**Homo sapiens Zinc finger protein 816 (ZNF816)**

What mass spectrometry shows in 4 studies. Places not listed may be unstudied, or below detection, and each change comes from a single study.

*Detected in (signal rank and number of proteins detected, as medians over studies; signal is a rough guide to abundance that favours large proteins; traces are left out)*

SEM cells: no. 3500 of 8100 (1 study)

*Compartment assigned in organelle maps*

nucleus: NCI-H1975 cells, NCI-H727 cells

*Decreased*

human Calu-3 cells; SARS-CoV-2 infection (24 h) vs mock: 1.8x (n=3)
human SW1222 colorectal cancer cells; acidic pH 6.4 vs pH 7.4, both in hypoxia: 2.1x (n=3)